**Sus scrofa protein NDRG2 isoform X2 (XP_020954051.1)**

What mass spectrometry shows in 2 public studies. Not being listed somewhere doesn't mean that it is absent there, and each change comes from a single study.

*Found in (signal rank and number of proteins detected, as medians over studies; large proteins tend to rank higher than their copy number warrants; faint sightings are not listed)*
  skeletal muscle (thigh)	#180 of 1700 (1 study)
  skeletal muscle (upper arm)	#200 of 1600 (1 study)
  skeletal muscle	#290 of 1800 (2 studies, 280 to 300)
  triceps brachii muscle	#250 of 950 (1 study)
  biceps femoris muscle	#260 of 910 (1 study)
  heart	#330 of 1300 (2 studies, 310 to 340)